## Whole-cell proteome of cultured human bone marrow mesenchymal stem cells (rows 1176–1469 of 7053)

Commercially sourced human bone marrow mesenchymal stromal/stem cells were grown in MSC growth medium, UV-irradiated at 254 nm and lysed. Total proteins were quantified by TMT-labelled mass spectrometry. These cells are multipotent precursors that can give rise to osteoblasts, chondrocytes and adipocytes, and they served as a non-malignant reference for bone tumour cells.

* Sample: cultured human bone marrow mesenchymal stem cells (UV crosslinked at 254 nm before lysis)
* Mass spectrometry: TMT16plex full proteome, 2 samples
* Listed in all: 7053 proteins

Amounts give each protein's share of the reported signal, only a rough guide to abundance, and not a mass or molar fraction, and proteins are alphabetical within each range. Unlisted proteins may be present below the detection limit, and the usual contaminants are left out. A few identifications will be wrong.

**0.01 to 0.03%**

| symbol | accession | protein name |
| --- | --- | --- |
| ACADM | P11310 | Medium-chain specific acyl-CoA dehydrogenase, mitochondrial |
| ACAP2 | Q15057 | Arf-GAP with coiled-coil, ANK repeat and PH domain-containing protein 2 |
| ACAT2 | Q9BWD1 | Acetyl-CoA acetyltransferase, cytosolic |
| ACSL1 | E7EPM6 | Long-chain-fatty-acid--CoA ligase 1 |
| ACTR1A | P61163 | Alpha-centractin |
| ADD3 | A0A087WX08 | Gamma-adducin |
| ADK | P55263 | Adenosine kinase |
| ADSL | A0A0A6YY92 | Adenylosuccinate lyase |
| AIMP2 | Q13155 | Aminoacyl tRNA synthase complex-interacting multifunctional protein 2 |
| AKR7A2 | H3BLU7 | Aflatoxin B1 aldehyde reductase member 2 |
| ALDH1B1 | A0A0U1RQK9 | Aldehyde dehydrogenase X, mitochondrial |
| AMPD2 | Q01433 | AMP deaminase 2 |
| ANKFY1 | Q9P2R3 | Rabankyrin-5 |
| ANP32B | Q92688 | Acidic leucine-rich nuclear phosphoprotein 32 family member B |
| APBB1IP | Q7Z5R6 | Amyloid beta A4 precursor protein-binding family B member 1-interacting protein |
| API5 | Q9BZZ5 | Apoptosis inhibitor 5 |
| APPL2 | Q8NEU8 | DCC-interacting protein 13-beta |
| ARFGAP1 | F8VWH9 | ADP-ribosylation factor GTPase-activating protein 1 |
| ARFIP1 | P53367 | Arfaptin-1 |
| ARHGAP29 | Q52LW3 | Rho GTPase-activating protein 29 |
| ARHGEF1 | M0QZR4 | Rho guanine nucleotide exchange factor 1 |
| ARHGEF2 | Q92974 | Rho guanine nucleotide exchange factor 2 |
| ARPC5L | Q9BPX5 | Actin-related protein 2/3 complex subunit 5-like protein |
| ASAP1 | A0A0A0MRE5 | Arf-GAP with SH3 domain, ANK repeat and PH domain-containing protein 1 |
| ASL | P04424 | Argininosuccinate lyase |
| ATP6V1B2 | P21281 | V-type proton ATPase subunit B, brain isoform |
| ATP6V1H | Q9UI12 | V-type proton ATPase subunit H |
| ATXN10 | Q9UBB4 | Ataxin-10 |
| ATXN2 | Q99700 | Ataxin-2 |
| BCAR1 | P56945 | Breast cancer anti-estrogen resistance protein 1 |
| BOP1 | Q14137 | Ribosome biogenesis protein BOP1 |
| BTAF1 | A0A0A0MTH9 | TATA-binding protein-associated factor 172 |
| C1QBP | Q07021 | Complement component 1 Q subcomponent-binding protein, mitochondrial |
| CA2 | P00918 | Carbonic anhydrase 2 |
| CACNA2D1 | P54289 | Voltage-dependent calcium channel subunit alpha-2/delta-1 |
| CACYBP | Q9HB71 | Calcyclin-binding protein |
| CAMK2D | D6R938 | Calcium/calmodulin-dependent protein kinase (CaM kinase) II delta, isoform CRA_e |
| CARM1 | Q86X55 | Histone-arginine methyltransferase CARM1 |
| CAVIN3 | Q969G5 | Caveolae-associated protein 3 |
| CCDC124 | Q96CT7 | Coiled-coil domain-containing protein 124 |
| CCDC47 | Q96A33 | PAT complex subunit CCDC47 |
| CCDC6 | Q16204 | Coiled-coil domain-containing protein 6 |
| CD2AP | Q9Y5K6 | CD2-associated protein |
| CDC16 | Q13042 | Cell division cycle protein 16 homolog |
| CDC42BPA | A0A0A0MRJ0 | Serine/threonine-protein kinase MRCK alpha |
| CDK5RAP3 | Q96JB5 | CDK5 regulatory subunit-associated protein 3 |
| CDV3 | D6R9V8 | Protein CDV3 homolog |
| CENPE | Q02224 | Centromere-associated protein E |
| CHMP4B | Q9H444 | Charged multivesicular body protein 4b |
| CIRBP | Q14011 | Cold-inducible RNA-binding protein |
| CLASP2 | E7ERI8 | CLIP-associating protein 2 |
| CNP | P09543 | 2',3'-cyclic-nucleotide 3'-phosphodiesterase |
| COL5A2 | P05997 | Collagen alpha-2(V) chain |
| COPE | A0A087X0I4 | Coatomer subunit epsilon |
| COX6C | P09669 | Cytochrome c oxidase subunit 6C |
| CPSF1 | Q10570 | Cleavage and polyadenylation specificity factor subunit 1 |
| CSTF3 | Q12996 | Cleavage stimulation factor subunit 3 |
| CTR9 | Q6PD62 | RNA polymerase-associated protein CTR9 homolog |
| CTSB | P07858 | Cathepsin B |
| DAB2 | P98082 | Disabled homolog 2 |
| DBNL | Q9UJU6 | Drebrin-like protein |
| DBT | P11182 | Lipoamide acyltransferase component of branched-chain alpha-keto acid dehydrogenase complex, mitochondrial |
| DCBLD2 | Q96PD2 | Discoidin, CUB and LCCL domain-containing protein 2 |
| DDX23 | Q9BUQ8 | Probable ATP-dependent RNA helicase DDX23 |
| DDX47 | Q9H0S4 | Probable ATP-dependent RNA helicase DDX47 |
| DDX54 | Q8TDD1 | ATP-dependent RNA helicase DDX54 |
| DECR1 | Q16698 | 2,4-dienoyl-CoA reductase [(3E)-enoyl-CoA-producing], mitochondrial |
| DHCR24 | Q15392 | Delta(24)-sterol reductase |
| DHFR | P00374 | Dihydrofolate reductase |
| DIDO1 | Q9BTC0 | Death-inducer obliterator 1 |
| DIMT1 | Q9UNQ2 | Dimethyladenosine transferase |
| DIS3L2 | Q8IYB7 | DIS3-like exonuclease 2 |
| DNAJC8 | O75937 | DnaJ homolog subfamily C member 8 |
| DOCK1 | A0A096LNH6 | Dedicator of cytokinesis protein 1 |
| DOCK5 | Q9H7D0 | Dedicator of cytokinesis protein 5 |
| ECE1 | P42892 | Endothelin-converting enzyme 1 |
| EDC4 | Q6P2E9 | Enhancer of mRNA-decapping protein 4 |
| EDF1 | O60869 | Endothelial differentiation-related factor 1 |
| EGFR | P00533 | Epidermal growth factor receptor |
| EIF2B1 | Q14232 | Translation initiation factor eIF2B subunit alpha |
| EIF3M | Q7L2H7 | Eukaryotic translation initiation factor 3 subunit M |
| EIF4H | Q15056 | Eukaryotic translation initiation factor 4H |
| ELAVL1 | Q15717 | ELAV-like protein 1 |
| ELP2 | Q6IA86 | Elongator complex protein 2 |
| EPB41L3 | A0A0A0MRA8 | Band 4.1-like protein 3 |
| EPHX1 | P07099 | Epoxide hydrolase 1 |
| ERAP1 | Q9NZ08 | Endoplasmic reticulum aminopeptidase 1 |
| ERO1A | Q96HE7 | ERO1-like protein alpha |
| ERP29 | P30040 | Endoplasmic reticulum resident protein 29 |
| ERP44 | Q9BS26 | Endoplasmic reticulum resident protein 44 |
| EXOC1 | Q9NV70 | Exocyst complex component 1 |
| EXOC3 | O60645 | Exocyst complex component 3 |
| FABP5 | Q01469 | Fatty acid-binding protein 5 |
| FAM3C | Q92520 | Protein FAM3C |
| FKBP15 | A0A0A0MT60 | FK506-binding protein 15 |
| FLOT2 | E7EMK3 | Flotillin-2 |
| FXR1 | P51114 | RNA-binding protein FXR1 |
| G3V599 | G3V599 | Melanoma inhibitory activity protein 2 |
| GCDH | Q92947 | Glutaryl-CoA dehydrogenase, mitochondrial |
| GGH | Q92820 | Gamma-glutamyl hydrolase |
| GLS | O94925 | Glutaminase kidney isoform, mitochondrial |
| GMPPB | Q9Y5P6 | Mannose-1-phosphate guanylyltransferase catalytic subunit beta |
| GNL3 | Q9BVP2 | Guanine nucleotide-binding protein-like 3 |
| GNPDA1 | P46926 | Glucosamine-6-phosphate deaminase 1 |
| GOLM1 | Q8NBJ4 | Golgi membrane protein 1 |
| GOPC | Q9HD26 | Golgi-associated PDZ and coiled-coil motif-containing protein |
| GRB2 | P62993 | Growth factor receptor-bound protein 2 |
| HAT1 | O14929 | Histone acetyltransferase type B catalytic subunit |
| HIBCH | A0A087WXI1 | 3-hydroxyisobutyryl-CoA hydrolase, mitochondrial |
| HMGA1 | P17096 | High mobility group protein HMG-I/HMG-Y |
| HNRNPDL | A0A087WUK2 | Heterogeneous nuclear ribonucleoprotein D-like |
| HNRNPH3 | P31942 | Heterogeneous nuclear ribonucleoprotein H3 |
| IDH2 | P48735 | Isocitrate dehydrogenase [NADP], mitochondrial |
| IDH3B | A0A087WZN1 | Isocitrate dehydrogenase |
| IMPA1 | P29218 | Inositol monophosphatase 1 |
| ITSN1 | Q15811 | Intersectin-1 |
| KIF11 | P52732 | Kinesin-like protein KIF11 |
| KIF4A | O95239 | Chromosome-associated kinesin KIF4A |
| KYAT3 | Q6YP21 | Kynurenine--oxoglutarate transaminase 3 |
| LACTB | P83111 | Serine beta-lactamase-like protein LACTB, mitochondrial |
| LIMS1 | P48059 | LIM and senescent cell antigen-like-containing domain protein 1 |
| LRPAP1 | D6REW6 | Alpha-2-macroglobulin receptor-associated protein |
| LRRC40 | Q9H9A6 | Leucine-rich repeat-containing protein 40 |
| LRRFIP1 | Q32MZ4 | Leucine-rich repeat flightless-interacting protein 1 |
| LRRFIP2 | Q9Y608 | Leucine-rich repeat flightless-interacting protein 2 |
| MAP1S | Q66K74 | Microtubule-associated protein 1S |
| MAPK3 | P27361 | Mitogen-activated protein kinase 3 |
| MLLT4 | A8MQ02 | Afadin |
| MMS19 | Q96T76 | MMS19 nucleotide excision repair protein homolog |
| MRPL3 | E7ETU7 | 39S ribosomal protein L3, mitochondrial |
| MRPL37 | Q9BZE1 | Large ribosomal subunit protein mL37 |
| MRPS2 | Q9Y399 | Small ribosomal subunit protein uS2m |
| MTA2 | O94776 | Metastasis-associated protein MTA2 |
| MTOR | P42345 | Serine/threonine-protein kinase mTOR |
| MXRA8 | Q9BRK3 | Matrix remodeling-associated protein 8 |
| MYDGF | Q969H8 | Myeloid-derived growth factor |
| MYO1D | O94832 | Unconventional myosin-Id |
| NAA25 | Q14CX7 | N-alpha-acetyltransferase 25, NatB auxiliary subunit |
| NADK2 | Q4G0N4 | NAD kinase 2, mitochondrial |
| NAP1L4 | Q99733 | Nucleosome assembly protein 1-like 4 |
| NCAPG | Q9BPX3 | Condensin complex subunit 3 |
| NCOR2 | Q9Y618 | Nuclear receptor corepressor 2 |
| NDUFA4 | O00483 | Cytochrome c oxidase subunit NDUFA4 |
| NDUFA9 | Q16795 | NADH dehydrogenase [ubiquinone] 1 alpha subcomplex subunit 9, mitochondrial |
| NDUFS3 | O75489 | NADH dehydrogenase [ubiquinone] iron-sulfur protein 3, mitochondrial |
| NDUFV3 | P56181 | NADH dehydrogenase [ubiquinone] flavoprotein 3, mitochondrial |
| NHERF1 | O14745 | Na(+)/H(+) exchange regulatory cofactor NHE-RF1 |
| NIFK | Q9BYG3 | MKI67 FHA domain-interacting nucleolar phosphoprotein |
| NKRF | O15226 | NF-kappa-B-repressing factor |
| NOP56 | O00567 | Nucleolar protein 56 |
| NOP58 | Q9Y2X3 | Nucleolar protein 58 |
| NUDCD3 | Q8IVD9 | NudC domain-containing protein 3 |
| NUFIP2 | Q7Z417 | FMR1-interacting protein NUFIP2 |
| NUP107 | P57740 | Nuclear pore complex protein Nup107 |
| NUP188 | Q5SRE5 | Nucleoporin NUP188 |
| NUP50 | Q9UKX7 | Nuclear pore complex protein Nup50 |
| NXF1 | Q9UBU9 | Nuclear RNA export factor 1 |
| OSBPL8 | Q9BZF1 | Oxysterol-binding protein-related protein 8 |
| PACSIN2 | Q9UNF0 | Protein kinase C and casein kinase substrate in neurons protein 2 |
| PALS2 | Q9NZW5 | Protein PALS2 |
| PBRM1 | Q86U86 | Protein polybromo-1 |
| PCBP1 | Q15365 | Poly(rC)-binding protein 1 |
| PCBP2 | F8VZX2 | Poly(rC)-binding protein 2 |
| PDAP1 | Q13442 | 28 kDa heat- and acid-stable phosphoprotein |
| PDCD10 | C9J5C3 | Programmed cell death protein 10 |
| PDS5B | Q9NTI5 | Sister chromatid cohesion protein PDS5 homolog B |
| PDXK | F2Z2Y4 | Pyridoxal kinase |
| PEBP1 | P30086 | Phosphatidylethanolamine-binding protein 1 |
| PML | P29590 | Protein PML |
| PMPCA | Q10713 | Mitochondrial-processing peptidase subunit alpha |
| POGLUT2 | Q6UW63 | Protein O-glucosyltransferase 2 |
| POLDIP3 | Q9BY77 | Polymerase delta-interacting protein 3 |
| PPA1 | Q15181 | Inorganic pyrophosphatase |
| PPA2 | A0A0C4DGB9 | Inorganic pyrophosphatase 2, mitochondrial |
| PPIC | P45877 | Peptidyl-prolyl cis-trans isomerase C |
| PPIL1 | Q9Y3C6 | Peptidyl-prolyl cis-trans isomerase-like 1 |
| PPP6C | O00743 | Serine/threonine-protein phosphatase 6 catalytic subunit |
| PRDX4 | Q13162 | Peroxiredoxin-4 |
| PRPF4 | O43172 | U4/U6 small nuclear ribonucleoprotein Prp4 |
| PRPF40A | O75400 | Pre-mRNA-processing factor 40 homolog A |
| PSMA2 | A0A024RA52 | Proteasome subunit alpha type |
| PSMB5 | P28074 | Proteasome subunit beta type-5 |
| PSMD7 | P51665 | 26S proteasome non-ATPase regulatory subunit 7 |
| PSME1 | Q06323 | Proteasome activator complex subunit 1 |
| PSME2 | A0A087X1Z3 | Proteasome activator complex subunit 2 |
| PTBP1 | A6NLN1 | Polypyrimidine tract binding protein 1, isoform CRA_b |
| PTCD3 | Q96EY7 | Small ribosomal subunit protein mS39 |
| PTK7 | Q13308 | Inactive tyrosine-protein kinase 7 |
| PURA | Q00577 | Transcriptional activator protein Pur-alpha |
| PWP1 | Q13610 | Periodic tryptophan protein 1 homolog |
| RAB1B | Q9H0U4 | Ras-related protein Rab-1B |
| RAB2A | P61019 | Ras-related protein Rab-2A |
| RAB34 | P0DI83 | Ras-related protein Rab-34, isoform NARR |
| RAB5C | P51148 | Ras-related protein Rab-5C |
| RAB8B | Q92930 | Ras-related protein Rab-8B |
| RABEP1 | Q15276 | Rab GTPase-binding effector protein 1 |
| RANBP1 | P43487 | Ran-specific GTPase-activating protein |
| RASA3 | Q14644 | Ras GTPase-activating protein 3 |
| REXO2 | F5GYG5 | Oligoribonuclease, mitochondrial |
| RFC2 | P35250 | Replication factor C subunit 2 |
| RFC4 | P35249 | Replication factor C subunit 4 |
| RIF1 | Q5UIP0 | Telomere-associated protein RIF1 |
| RMDN3 | Q96TC7 | Regulator of microtubule dynamics protein 3 |
| RNF20 | Q5VTR2 | E3 ubiquitin-protein ligase BRE1A |
| RNF40 | O75150 | E3 ubiquitin-protein ligase BRE1B |
| RNPEP | A6NKB8 | Aminopeptidase B |
| RPF2 | Q9H7B2 | Ribosome production factor 2 homolog |
| RPL26 | P61254 | Large ribosomal subunit protein uL24 |
| RPL27A | P46776 | Large ribosomal subunit protein uL15 |
| RPL30 | P62888 | Large ribosomal subunit protein eL30 |
| RPS14 | P62263 | Small ribosomal subunit protein uS11 |
| RPS15 | A0A0B4J2B4 | 40S ribosomal protein S15 |
| RPS17 | A0A075B716 | 40S ribosomal protein S17 |
| RPS23 | P62266 | Small ribosomal subunit protein uS12 |
| RPS6KA3 | P51812 | Ribosomal protein S6 kinase alpha-3 |
| RRS1 | Q15050 | Ribosome biogenesis regulatory protein homolog |
| RTF1 | H0YKX1 | RNA polymerase-associated protein RTF1 homolog |
| RUFY1 | Q96T51 | RUN and FYVE domain-containing protein 1 |
| S100A11 | P31949 | Protein S100-A11 |
| SAE1 | Q9UBE0 | SUMO-activating enzyme subunit 1 |
| SAFB | Q15424 | Scaffold attachment factor B1 |
| SAMM50 | Q9Y512 | Sorting and assembly machinery component 50 homolog |
| SART1 | O43290 | U4/U6.U5 tri-snRNP-associated protein 1 |
| SCRIB | A0A0G2JPP5 | Protein scribble homolog |
| SDCBP | O00560 | Syntenin-1 |
| SERPINB1 | P30740 | Leukocyte elastase inhibitor |
| SERPINB8 | P50452 | Serpin B8 |
| SF3B6 | Q9Y3B4 | Splicing factor 3B subunit 6 |
| SH3BP4 | Q9P0V3 | SH3 domain-binding protein 4 |
| SIN3A | Q96ST3 | Paired amphipathic helix protein Sin3a |
| SIPA1L1 | O43166 | Signal-induced proliferation-associated 1-like protein 1 |
| SLC20A1 | Q8WUM9 | Sodium-dependent phosphate transporter 1 |
| SLC25A13 | Q9UJS0 | Electrogenic aspartate/glutamate antiporter SLC25A13, mitochondrial |
| SMG1 | Q96Q15 | Serine/threonine-protein kinase SMG1 |
| SNAP23 | O00161 | Synaptosomal-associated protein 23 |
| SNRNP70 | P08621 | U1 small nuclear ribonucleoprotein 70 kDa |
| SNRPA | P09012 | U1 small nuclear ribonucleoprotein A |
| SNX1 | Q13596 | Sorting nexin-1 |
| SPART | Q8N0X7 | Spartin |
| SPTLC2 | O15270 | Serine palmitoyltransferase 2 |
| SRP14 | P37108 | Signal recognition particle 14 kDa protein |
| SRRM2 | Q9UQ35 | Serine/arginine repetitive matrix protein 2 |
| SRSF6 | Q13247 | Serine/arginine-rich splicing factor 6 |
| STOML2 | Q9UJZ1 | Stomatin-like protein 2, mitochondrial |
| SYMPK | Q92797 | Symplekin |
| TAOK3 | Q9H2K8 | Serine/threonine-protein kinase TAO3 |
| TBC1D5 | Q92609 | TBC1 domain family member 5 |
| TBL2 | E9PF19 | Transducin beta-like protein 2 |
| TECR | Q9NZ01 | Very-long-chain enoyl-CoA reductase |
| TFB2M | Q9H5Q4 | Dimethyladenosine transferase 2, mitochondrial |
| THOC1 | A0A087WWS1 | THO complex subunit 1 |
| THOC2 | Q8NI27 | THO complex subunit 2 |
| TLN2 | Q9Y4G6 | Talin-2 |
| TM9SF3 | Q5TB53 | Transmembrane 9 superfamily member |
| TMED3 | Q9Y3Q3 | Transmembrane emp24 domain-containing protein 3 |
| TMED9 | Q9BVK6 | Transmembrane emp24 domain-containing protein 9 |
| TMEM43 | Q9BTV4 | Transmembrane protein 43 |
| TMTC3 | Q6ZXV5 | Protein O-mannosyl-transferase TMTC3 |
| TNPO3 | Q9Y5L0 | Transportin-3 |
| TOMM34 | Q15785 | Mitochondrial import receptor subunit TOM34 |
| TOMM40 | O96008 | Mitochondrial import receptor subunit TOM40 homolog |
| TOR1AIP2 | Q8NFQ8 | Torsin-1A-interacting protein 2 |
| TRIP4 | Q15650 | Activating signal cointegrator 1 |
| TRNT1 | Q96Q11 | CCA tRNA nucleotidyltransferase 1, mitochondrial |
| TRPV2 | Q9Y5S1 | Transient receptor potential cation channel subfamily V member 2 |
| TRRAP | F2Z2U4 | Transformation/transcription domain-associated protein |
| TSG101 | F5H442 | Tumor susceptibility gene 101 protein |
| TSN | E9PGT1 | Translin |
| TTC27 | Q6P3X3 | Tetratricopeptide repeat protein 27 |
| TUBGCP3 | Q96CW5 | Gamma-tubulin complex component 3 |
| U2SURP | O15042 | U2 snRNP-associated SURP motif-containing protein |
| UBA2 | Q9UBT2 | SUMO-activating enzyme subunit 2 |
| UBE2K | P61086 | Ubiquitin-conjugating enzyme E2 K |
| UBE2O | Q9C0C9 | (E3-independent) E2 ubiquitin-conjugating enzyme |
| UBE3C | Q15386 | Ubiquitin-protein ligase E3C |
| UBLCP1 | Q8WVY7 | Ubiquitin-like domain-containing CTD phosphatase 1 |
| UBR5 | O95071 | E3 ubiquitin-protein ligase UBR5 |
| UQCRC1 | P31930 | Cytochrome b-c1 complex subunit 1, mitochondrial |
| UTP6 | Q9NYH9 | U3 small nucleolar RNA-associated protein 6 homolog |
| VPS18 | Q9P253 | Vacuolar protein sorting-associated protein 18 homolog |
| VRK1 | Q99986 | Serine/threonine-protein kinase VRK1 |
| VTA1 | A0A087WY55 | Chromosome 6 open reading frame 55, isoform CRA_b |
| WAPL | Q7Z5K2 | Wings apart-like protein homolog |
| WBP11 | Q9Y2W2 | WW domain-binding protein 11 |
| WDR12 | Q9GZL7 | Ribosome biogenesis protein WDR12 |
| WDR3 | Q9UNX4 | WD repeat-containing protein 3 |
| WDR36 | Q8NI36 | WD repeat-containing protein 36 |
| WDR43 | Q15061 | WD repeat-containing protein 43 |
| XRN1 | Q8IZH2 | 5'-3' exoribonuclease 1 |
| YME1L1 | Q96I63 | ATP-dependent zinc metalloprotease YME1L1 |
| YWHAB | P31946 | 14-3-3 protein beta/alpha |
| YWHAG | P61981 | 14-3-3 protein gamma |
| ZC3H14 | Q6PJT7 | Zinc finger CCCH domain-containing protein 14 |
| ZMYND8 | Q9ULU4 | MYND-type zinc finger-containing chromatin reader ZMYND8 |